**PS 34:0**

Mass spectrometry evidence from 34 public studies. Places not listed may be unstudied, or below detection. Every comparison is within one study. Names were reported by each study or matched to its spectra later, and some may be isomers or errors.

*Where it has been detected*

blood plasma (Homo sapiens) [7 studies]
blood plasma (Mus musculus) [3 studies]
liver (Mus musculus) [3 studies]
head (Drosophila melanogaster) [2 studies]
sciatic nerve (Mus musculus) [2 studies]
cecal contents (Mus musculus) [2 studies]
cultured cells (Trypanosoma brucei brucei) [2 studies]
pancreatic cyst fluid (Homo sapiens) [1 study]
BT-549 cells (Homo sapiens) [1 study]
esophagus (Homo sapiens) [1 study]
umbilical cord blood plasma (Homo sapiens) [1 study]
cord blood plasma (Homo sapiens) [1 study]
brain organoids (Homo sapiens) [1 study]
adipose stem cells (Homo sapiens) [1 study]
A375 cells (Homo sapiens) [1 study]
adrenal gland (Mus musculus) [1 study]
kidney (Mus musculus) [1 study]
retina (Mus musculus) [1 study]
dorsal root ganglion (Mus musculus) [1 study]
epididymal adipose tissue (Mus musculus) [1 study]
cerebral cortex (Mus musculus) [1 study]
skeletal muscle (Mus musculus) [1 study]
RAW264.7 cells (Mus musculus) [1 study]
entorhinal cortex (Mus musculus) [1 study]
primary visual cortex (Mus musculus) [1 study]
cortical neurons (Mus musculus) [1 study]
brain (Mus musculus) [1 study]
spinal cord (Mus musculus) [1 study]
embryonic cerebral cortex (Mus musculus) [1 study]
portal vein plasma (Mus musculus) [1 study]
blood plasma (Rattus norvegicus) [1 study]

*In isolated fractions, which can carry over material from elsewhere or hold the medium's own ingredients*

corpus luteum, lipid droplets (Bos taurus) [1 study]
RAW264.7 cells, dense microsomes (Mus musculus) [1 study]
RAW264.7 cells, mitochondria (Mus musculus) [1 study]
RAW264.7 cells, nucleus (Mus musculus) [1 study]
RAW264.7 cells, plasma membrane (Mus musculus) [1 study]

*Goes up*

enteral nutrition diet vs omnivore diet, day 5 [blood plasma of healthy adult volunteers]: 1.8-fold (n=9)

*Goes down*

high-fat diet with placebo vs chow diet [plasma of C57BL/6J mice from Jackson Laboratory]: 2.8-fold (n=3)
high-fat diet with placebo vs chow diet [plasma of 129S1/SvImJ mice from Jackson Laboratory]: 3.8-fold (n=4)
high-fat diet with placebo vs chow diet [plasma of 129S6/SvEvTac mice from Taconic Farms]: 4.4-fold (n=4)
high-fat diet (placebo water) vs chow diet [cecal contents of C57BL/6J mice]: 2.7-fold (n=3)
metronidazole vs placebo, both on high-fat diet [cecal contents of C57BL/6J mice]: 3600-fold (n=4)
vancomycin vs placebo, both on high-fat diet [cecal contents of C57BL/6J mice]: 2900-fold (n=4)
esophageal adenocarcinoma vs healthy normal esophagus [esophageal biopsy tissue from patients]: 2.8-fold (n=10)
high cholesterol/high fat diet vs normal diet, both Ldlr knockout [thioglycollate-elicited peritoneal macrophages of male mice]: 1.7-fold (n=9)
Cre-positive (Myrf loss) vs Cre-negative, 12 weeks after tamoxifen [spinal cord of Plp1-iCKO-Myrf mice]: 2.3-fold (n=5)
Cre-positive (Myrf loss) vs Cre-negative, 24 weeks after tamoxifen [spinal cord of Plp1-iCKO-Myrf mice]: 6.7-fold (n=3)